Kcnj1, ATP-sensitive inward rectifier potassium channel 1, Mus musculus

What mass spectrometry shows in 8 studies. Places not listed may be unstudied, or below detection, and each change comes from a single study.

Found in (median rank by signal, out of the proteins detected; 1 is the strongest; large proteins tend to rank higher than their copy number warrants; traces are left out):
* kidney — rank 3400 of 7400 (5 studies, 2200 to 6500)

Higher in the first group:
* 4 weeks vs 1 week of age — kidney of C57BL/6J mice — 5.2-fold (n=10)

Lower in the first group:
* sepsis-associated acute kidney injury vs sepsis without kidney injury, both 24 h after LPS — kidney of adult male C57BL/6 mice — 2.3-fold (n=6)

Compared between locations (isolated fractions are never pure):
* kidney vs liver, ZT10 — Mus musculus nuclear extract — quantified only in Kidney ZT10 (n=3)